# SNRPB Small nuclear ribonucleoprotein-associated proteins B and B', Homo sapiens (entries 1 to 262 of 524)

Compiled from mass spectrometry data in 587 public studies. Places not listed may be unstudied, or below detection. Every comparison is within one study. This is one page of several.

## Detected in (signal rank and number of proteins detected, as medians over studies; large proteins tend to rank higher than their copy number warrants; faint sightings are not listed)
NBL-S cells [no. 36 of 3900 (1 study)]
NLF cells [no. 50 of 3600 (1 study)]
KM12 cells [no. 70 of 6700 (1 study)]
T-REx-293 cells [no. 92 of 8900 (1 study)]
PEO1 cells [no. 98 of 6300 (1 study)]
neuroblastoma cells [no. 60 of 1600 (1 study)]
OV231 cells [no. 130 of 7200 (1 study)]
OVCAR-3 cells [no. 150 of 7300 (1 study)]
LP-1 cells [no. 160 of 8100 (1 study)]
OPM-2 cells [no. 170 of 8100 (1 study)]
HMy2.C1R cells [no. 170 of 7700 (1 study)]
HCT-15 cells [no. 150 of 5400 (1 study)]
OV81.2 cells [no. 180 of 7200 (1 study)]
A375R cells [no. 160 of 5600 (1 study)]
HAP1 cells [no. 210 of 7100 (5 studies, 160 to 2400)]
MEG-01 cells [no. 220 of 7400 (1 study)]
trophectoderm-like cells [no. 270 of 8600 (1 study)]
ventricular zone [no. 150 of 2600 (1 study)]
rectal cancer [no. 210 of 4000 (1 study)]
Merkel cell carcinoma xenograft tumor (Homo sapiens with Mus musculus) [no. 350 of 11000 (1 study)]
A375 cells [no. 270 of 6000 (6 studies, 130 to 1300)]
cortical plate [no. 180 of 2600 (1 study)]
MV4-11 cells [no. 250 of 5300 (2 studies, 140 to 370)]
PSN1 cells [no. 330 of 8900 (1 study)]
LS174T cells [no. 270 of 6000 (1 study)]
IMR-90 cells [no. 330 of 8500 (1 study)]
patient-derived glioblastoma cells [no. 230 of 4100 (1 study)]
N/TERT-1 keratinocytes [no. 300 of 6900 (1 study)]
A2780 cells [no. 320 of 7300 (3 studies, 200 to 600)]
prostate cancer cells [no. 340 of 8400 (2 studies, 300 to 380)]
pancreatic cancer cells [no. 300 of 6300 (3 studies, 78 to 330)]
stratum corneum [no. 250 of 3500 (1 study)]
colon organoids [no. 370 of 7500 (1 study)]
OCI-AML3 cells [no. 290 of 4300 (1 study)]
mobilized peripheral blood CD34+ cells [no. 410 of 8300 (1 study)]
LS180 cells [no. 470 of 11000 (1 study)]
KYSE-270 cells [no. 430 of 8300 (1 study)]
EGI-1 cells [no. 370 of 5800 (1 study)]
cultured cancer cells [no. 440 of 8300 (1 study)]
articular chondrocytes [no. 410 of 7200 (1 study)]
CD4+CCR6+ T cells [no. 340 of 5000 (1 study)]
iPSC-derived endothelial cells [no. 400 of 6700 (1 study)]
LGG275 astrocytoma cells [no. 370 of 5300 (1 study)]
EA.hy926 cells [no. 460 of 7900 (2 studies, 360 to 550)]
iPSC-derived podocytes [no. 300 of 3400 (1 study)]
Burkitt lymphoma tumor [no. 360 of 4900 (1 study)]
iPSC-derived cardiomyocyte differentiation culture [no. 340 of 4400 (1 study)]
Ramos cells [no. 350 of 4500 (3 studies, 240 to 810)]
fibroblasts (Homo sapiens with Human betaherpesvirus 5) [no. 430 of 6900 (1 study)]
melanoma [no. 450 of 7300 (3 studies, 280 to 1500)]
HT-29 cells [no. 460 of 7500 (3 studies, 220 to 2400)]
H441 cells [no. 470 of 7600 (3 studies, 130 to 580)]
brain endothelial cells [no. 500 of 8500 (1 study)]
HK-2 cells [no. 370 of 4600 (2 studies, 340 to 390)]
HPB-ALL cells [no. 310 of 3200 (1 study)]
HEL cells [no. 410 of 5500 (1 study)]
iPSC-derived neurons [no. 500 of 8100 (3 studies, 400 to 770)]
OCI-AML2 cells [no. 370 of 4400 (1 study)]
CCRF-CEM cells [no. 340 of 3600 (1 study)]
leukemic stem/progenitor cells [no. 500 of 7800 (1 study)]
Hep3B2.1-7 cells [no. 460 of 6600 (1 study)]
oral squamous cell carcinoma [no. 380 of 4600 (1 study)]
H460 cells [no. 460 of 6500 (1 study)]
P12-ICHIKAWA cells [no. 330 of 3300 (1 study)]
Jurkat cells [no. 470 of 6500 (9 studies, middle half 320 to 580)]
colorectal adenoma [no. 420 of 5200 (2 studies, 380 to 470)]
cardiac endothelial cells [no. 540 of 8400 (1 study)]
HPAF-II cells [no. 410 of 4900 (1 study)]
aortic endothelial cells [no. 550 of 8600 (1 study)]
LNCaP cells [no. 460 of 6000 (5 studies, 170 to 1300)]
umbilical vein endothelial cells [no. 460 of 5900 (2 studies, 420 to 510)]
triple-negative breast cancer cells [no. 290 of 2300 (1 study)]
K562 cells [no. 470 of 6100 (17 studies, middle half 280 to 1100)]
HepG2 cells [no. 480 of 6200 (11 studies, middle half 340 to 800)]
HPNE cells [no. 430 of 4900 (1 study)]
SF188 cells [no. 320 of 2800 (1 study)]
PEER cells [no. 360 of 3400 (1 study)]
SUP-T1 cells [no. 350 of 3100 (1 study)]
Capan-2 cells [no. 440 of 4900 (1 study)]
iPSC-derived midbrain progenitor cells [no. 510 of 6700 (1 study)]
mammary xenograft tumor (Homo sapiens with Mus musculus) [no. 570 of 8100 (1 study)]
1321N1 cells [no. 670 of 11000 (1 study)]
ALL-SIL cells [no. 370 of 3300 (1 study)]
CD8+ CAR-T cells [no. 520 of 6400 (1 study)]
KARPAS-45 cells [no. 380 of 3400 (1 study)]
brainstem organoids [no. 360 of 3000 (1 study)]
MCF10A cells [no. 520 of 6300 (5 studies, 320 to 3300)]
LOUCY cells [no. 400 of 3600 (1 study)]
A549 cells (Homo sapiens with Influenza A virus) [no. 550 of 7100 (2 studies, 540 to 560)]
LN-229 cells [no. 360 of 2900 (1 study)]
liver endothelial cells [no. 620 of 8400 (1 study)]
brain organoids (Homo sapiens with Oropouche virus) [no. 480 of 5200 (1 study)]
DU145 cells [no. 530 of 6200 (2 studies, 210 to 850)]
HSB-2 cells [no. 390 of 3300 (1 study)]
OECM-1 cells [no. 550 of 6700 (1 study)]
SK-N-BE(2) cells [no. 420 of 3800 (1 study)]
exocrine pancreas [no. 560 of 6700 (1 study)]
kidney endothelial cells [no. 630 of 8500 (1 study)]
Ewing sarcoma cells [no. 590 of 7300 (1 study)]
blood outgrowth endothelial cells [no. 630 of 8300 (1 study)]
Huh7 cells [no. 590 of 7400 (7 studies, 350 to 1400)]
induced pluripotent stem cells [no. 600 of 7500 (12 studies, middle half 340 to 900)]
SU.86.86 cells [no. 620 of 7900 (1 study)]
THP-1 cells (Homo sapiens with Semliki Forest virus) [no. 490 of 4900 (1 study)]
MM.1S cells [no. 580 of 6800 (5 studies, 150 to 2000)]
peripheral blood AML blasts [no. 520 of 5500 (1 study)]
fibroblasts [no. 600 of 7300 (3 studies, 180 to 1900)]
breast tumor [no. 480 of 4600 (5 studies, 190 to 2700)]
tumor pericytes [no. 530 of 5600 (1 study)]
MOLT-16 cells [no. 410 of 3400 (1 study)]
DKFZ-BT40 cells [no. 530 of 5600 (1 study)]
acute myeloid leukemia cells [no. 460 of 4300 (1 study)]
mature monocyte-derived dendritic cells (Homo sapiens with human herpesvirus 1) [no. 440 of 3800 (1 study)]
iPSC-derived cardiomyocytes [no. 570 of 6200 (3 studies, 500 to 1100)]
lung endothelial cells [no. 670 of 8500 (1 study)]
DKFZ-BT66 cells [no. 560 of 5700 (1 study)]
EBC-1 cells [no. 630 of 7100 (1 study)]
HEK293T cells [no. 560 of 5700 (20 studies, middle half 360 to 880)]
bone marrow plasma cells [no. 470 of 3900 (1 study)]
liver metastasis [no. 630 of 7000 (1 study)]
monocyte-derived mature dendritic cells (Homo sapiens with Human alphaherpesvirus 1) [no. 470 of 3900 (1 study)]
AMO-1 cells [no. 480 of 3900 (2 studies, 370 to 600)]
Panc-1 cells [no. 670 of 7500 (4 studies, 280 to 5200)]
blood neutrophils [no. 410 of 2800 (3 studies, 410 to 510)]
myotubes [no. 540 of 4800 (1 study)]
MIA PaCa-2 cells [no. 560 of 5200 (9 studies, middle half 330 to 1100)]
CD34+ hematopoietic stem/progenitor cells [no. 660 of 7000 (1 study)]
low-grade serous ovarian carcinoma cell lines [no. 590 of 5500 (1 study)]
SW480 cells [no. 710 of 7900 (3 studies, 490 to 1000)]
HFFF-TERT fibroblasts (Homo sapiens with human cytomegalovirus) [no. 610 of 5800 (1 study)]
RPMI-8226 cells [no. 540 of 4500 (2 studies, 500 to 590)]
mature monocyte-derived dendritic cells (Homo sapiens with human herpesvirus 2) [no. 500 of 3800 (1 study)]
adrenal gland [no. 640 of 6300 (3 studies, 190 to 1300)]
COR-L24 cells [no. 760 of 8500 (1 study)]
Kasumi-1 cells [no. 540 of 4300 (2 studies, 210 to 880)]
head and neck squamous cell carcinoma tumor [no. 790 of 9200 (1 study)]
H1299 cells [no. 720 of 7500 (2 studies, 220 to 1200)]
Ewing sarcoma xenograft tumors (Homo sapiens with Mus musculus) [no. 630 of 5600 (1 study)]
AML cells [no. 660 of 6200 (2 studies, 170 to 1200)]
T2 cells [no. 580 of 4700 (1 study)]
CD4+ T cells [no. 750 of 7700 (3 studies, 110 to 810)]
SK-MEL-28 cells [no. 720 of 7000 (2 studies, 460 to 990)]
gingival fibroblasts (Homo sapiens with Human alphaherpesvirus 1) [no. 630 of 5200 (1 study)]
SeAx cells [no. 520 of 3500 (1 study)]
glioblastoma stem cells [no. 520 of 3400 (1 study)]
patient-derived tumoroids [no. 720 of 6600 (1 study)]
ovary [no. 540 of 3600 (2 studies, 420 to 660)]
MCF7 cells [no. 690 of 5900 (17 studies, middle half 360 to 1000)]
SW620 cells [no. 780 of 7300 (2 studies, 640 to 910)]
A549 cells [no. 720 of 6300 (20 studies, middle half 610 to 1100)]
colorectal tumor [no. 820 of 8000 (2 studies, 440 to 1200)]
monocyte-derived mature dendritic cells (Homo sapiens with Human alphaherpesvirus 2) [no. 570 of 3900 (1 study)]
monocyte-derived mature dendritic cells [no. 580 of 3900 (1 study)]
induced neurons [no. 810 of 7600 (3 studies, 300 to 1200)]
glomeruli [no. 530 of 3300 (2 studies, 250 to 820)]
colon goblet cells [no. 770 of 6800 (1 study)]
kidney organoids [no. 560 of 3500 (1 study)]
transplanted colon organoids [no. 650 of 4700 (1 study)]
T cells [no. 680 of 5100 (3 studies, 540 to 780)]
BJ-5ta cells [no. 760 of 6400 (1 study)]
esophagus [no. 740 of 5900 (2 studies, 120 to 1400)]
Calu-3 cells [no. 820 of 7400 (1 study)]
Huh1 cells [no. 740 of 5900 (2 studies, 490 to 980)]
HFFF2 cells (Homo sapiens with Human betaherpesvirus 5) [no. 790 of 6800 (1 study)]
JHOC-5 cells [no. 690 of 5100 (1 study)]
breast [no. 780 of 6600 (2 studies, 710 to 860)]
Hs 578T cells [no. 740 of 5600 (2 studies, 610 to 870)]
HT-1080 cells [no. 920 of 8500 (2 studies, 570 to 1300)]
GAMG cells [no. 810 of 6600 (1 study)]
IGROV1 cells [no. 720 of 5200 (1 study)]
substantia nigra [no. 730 of 5200 (1 study)]
pancreatic duct-like organoids [no. 660 of 4200 (1 study)]
H4 cells [no. 740 of 5100 (1 study)]
Caco-2 cells [no. 790 of 5900 (2 studies, 570 to 1000)]
SNU-423 cells [no. 840 of 6600 (1 study)]
HBLAK cells [no. 510 of 2400 (1 study)]
aortic smooth muscle cells [no. 750 of 5300 (1 study)]
ES-2 cells [no. 720 of 4800 (1 study)]
dermal microvascular endothelial cells [no. 850 of 6700 (2 studies, 630 to 1100)]
HFFF2 cells [no. 850 of 6700 (1 study)]
glioma stem cells [no. 960 of 8500 (2 studies, 300 to 1600)]
HaCaT cells (Homo sapiens with Human alphaherpesvirus 1) [no. 800 of 5800 (1 study)]
THP-1 macrophages [no. 760 of 5100 (6 studies, 290 to 2000)]
placental villi [no. 600 of 3200 (1 study)]
pancreatic stellate cells [no. 700 of 4200 (1 study)]
cultured breast cell line [no. 910 of 6900 (1 study)]
D283 Med cells [no. 1100 of 9600 (1 study)]
hTERT-BJ-5ta fibroblasts [no. 540 of 2300 (1 study)]
colorectal cancer organoids [no. 620 of 3000 (3 studies, 160 to 1600)]
RT-112 cells [no. 580 of 2600 (1 study)]
293T cells (Homo sapiens with Severe acute respiratory syndrome coronavirus 2) [no. 1000 of 7600 (1 study)]
mature monocyte-derived dendritic cells [no. 710 of 3800 (1 study)]
KM12C cells [no. 950 of 6800 (1 study)]
293T cells [no. 1000 of 7600 (1 study)]
endothelial colony forming cells [no. 1100 of 8300 (1 study)]
MDA-MB-231 cells [no. 860 of 5300 (24 studies, middle half 480 to 1400)]
Calu-3 cells (Homo sapiens with Severe acute respiratory syndrome coronavirus 2) [no. 1000 of 7400 (3 studies, 360 to 1500)]
VM-Cub-1 cells [no. 580 of 2400 (1 study)]
HFFF-TERT fibroblasts (Homo sapiens with Human betaherpesvirus 5) [no. 1000 of 7000 (2 studies, 840 to 1100)]
NCI-H292 cells [no. 540 of 2000 (1 study)]
SK-OV-3 cells [no. 840 of 4900 (2 studies, 640 to 1000)]
colon cancer cells [no. 940 of 6100 (1 study)]
craniopharyngioma [no. 730 of 3600 (1 study)]
glioblastoma cells [no. 990 of 6700 (2 studies, 360 to 1600)]
HepaRG cells [no. 570 of 2200 (1 study)]
TT cells [no. 1100 of 8100 (1 study)]
proximal tubular epithelial cells [no. 970 of 6400 (1 study)]
differentiated neural progenitor cells [no. 950 of 5900 (1 study)]
CHLA-266 cells [no. 650 of 2700 (1 study)]
A549 cells (Homo sapiens with Human adenovirus C serotype 5) [no. 930 of 5600 (1 study)]
cancer cell lines [no. 1000 of 6600 (1 study)]
iPSC-derived cardioids [no. 850 of 4600 (1 study)]
LX-2 cells [no. 1100 of 7300 (2 studies, 650 to 1500)]
U937 cells [no. 1000 of 6400 (3 studies, 390 to 2000)]
RD cells (Homo sapiens with Enterovirus A71) [no. 640 of 2600 (1 study)]
stem cell-derived cardiomyocyte aggregates [no. 800 of 4000 (1 study)]
pancreatic islets [no. 970 of 5800 (2 studies, 470 to 1500)]
mesenchymal stem cells [no. 1100 of 7200 (2 studies, 960 to 1200)]
kidney [no. 740 of 3200 (4 studies, 520 to 1600)]
anterior lens capsule [no. 980 of 5500 (1 study)]
MFM223 and MDA-MB-231 cells [no. 1100 of 6900 (1 study)]
internal thoracic artery endothelial cells [no. 730 of 3000 (1 study)]
OSU-CLL cells [no. 390 of 840 (1 study)]
Huh7 cells (Homo sapiens with Severe acute respiratory syndrome coronavirus 2) [no. 1200 of 7600 (1 study)]
Caco-2 cells (Homo sapiens with Severe acute respiratory syndrome coronavirus 2) [no. 980 of 5200 (3 studies, 580 to 1700)]
BT-20 cells [no. 1200 of 8100 (1 study)]
UM-UC-3 cells [no. 760 of 3100 (1 study)]
SW1710 cells [no. 690 of 2500 (1 study)]
temporal cortex [no. 1000 of 5300 (1 study)]
NIH:OVCAR-3 cells [no. 970 of 4900 (1 study)]
KM12SM cells [no. 1100 of 6700 (1 study)]
HCCLM3 cells [no. 1100 of 5800 (1 study)]
CaOV3 cells [no. 1000 of 5000 (1 study)]
RERF-LC-KJ cells [no. 810 of 3300 (1 study)]
MDA-MB-468 cells [no. 1200 of 6700 (3 studies, 690 to 1600)]
iPSC-derived neuronal cells [no. 1200 of 7600 (1 study)]
MOLT-4 cells [no. 1000 of 5000 (1 study)]
ARPE-19 cells [no. 1200 of 6600 (2 studies, 670 to 1700)]
SEM cells [no. 1300 of 8100 (1 study)]
OVSAHO cells [no. 1000 of 5000 (1 study)]
1BR3-hTERT cells [no. 1300 of 7400 (1 study)]
tubulointerstitium [no. 530 of 1300 (1 study)]
SNU-C5 cells (Homo sapiens with Escherichia coli) [no. 1400 of 9100 (1 study)]
THP-1 cells [no. 1100 of 5900 (11 studies, middle half 670 to 1400)]
SNU-C5 cells [no. 1300 of 8000 (1 study)]
KURAMOCHI cells [no. 1100 of 5100 (1 study)]
BT12 cells [no. 730 of 2400 (1 study)]
neutrophils [no. 780 of 2700 (2 studies, 580 to 990)]
endothelial cells [no. 1000 of 4300 (1 study)]
MCF7-TR cells [no. 850 of 3100 (1 study)]
embryonic stem cells [no. 1400 of 9000 (3 studies, 230 to 1800)]
kidney cortex [no. 1200 of 6200 (1 study)]
iPS cells [no. 880 of 3300 (4 studies, 680 to 1300)]
placental villi (Homo sapiens with Zika virus) [no. 880 of 3200 (1 study)]
K029A cells [no. 1300 of 6600 (1 study)]
BT-474 cells [no. 1100 of 5200 (2 studies, 480 to 1800)]
ABC-1 cells [no. 900 of 3300 (1 study)]
PC-3 cells [no. 980 of 3900 (5 studies, 240 to 1200)]
blastocyst [no. 1200 of 5800 (1 study)]
bronchial epithelial cells [no. 960 of 3700 (1 study)]
OVCAR-8 cells [no. 1200 of 6000 (1 study)]
pancreas [no. 1100 of 4400 (4 studies, 340 to 1100)]